== Cu-Zn superoxide dismutase-like protein OPG175 (OPG175), Vaccinia virus ==

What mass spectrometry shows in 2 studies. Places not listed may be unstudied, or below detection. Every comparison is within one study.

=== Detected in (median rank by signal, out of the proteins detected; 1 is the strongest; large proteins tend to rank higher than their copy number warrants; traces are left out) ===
• HFFF-TERT fibroblasts (Homo sapiens with Vaccinia virus)	#2700 of 7200 (1 study)

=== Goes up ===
• vaccinia virus 6 h vs 18 h mock, in human HFFF-TERT fibroblasts: 3.1x (n=3)
• vaccinia virus 8 h vs 18 h mock, in human HFFF-TERT fibroblasts: 7.6x (n=3)
• vaccinia virus 12 h vs 18 h mock, in human HFFF-TERT fibroblasts: 17x (n=3)
• vaccinia virus 18 h vs 18 h mock, in human HFFF-TERT fibroblasts: 26x (n=3)
• C6L-deleted vs wild-type vaccinia virus infection (12 h), in human HFFF-TERT fibroblasts: 1.5x (n=3)
• vvDD-IL15 vaccinia virus infection vs mock, in human PANC-1 pancreatic carcinoma cells: 1.8x (n=4)
• vvDD-IL2 vaccinia virus infection vs mock, in human PANC-1 pancreatic carcinoma cells: 2.2x (n=4)

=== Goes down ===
• MG132 (from 2 h after infection) vs no MG132, in vaccinia virus infection at 12 h, in human HFFF-TERT fibroblasts: 4.4x (n=3)